== Uncharacterized protein (RPS19), Cavia porcellus ==

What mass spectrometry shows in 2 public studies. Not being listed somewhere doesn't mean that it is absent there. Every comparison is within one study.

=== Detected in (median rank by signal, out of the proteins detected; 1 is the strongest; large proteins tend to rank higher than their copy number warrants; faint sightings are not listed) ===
sclera — #820 of 6100 (1 study)
choroid — #860 of 6700 (1 study)
retina — #1400 of 6600 (1 study)

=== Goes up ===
left ventricle free wall of guinea pig hearts | aortic constriction plus isoproterenol heart failure vs sham control | 1.4-fold (n=4)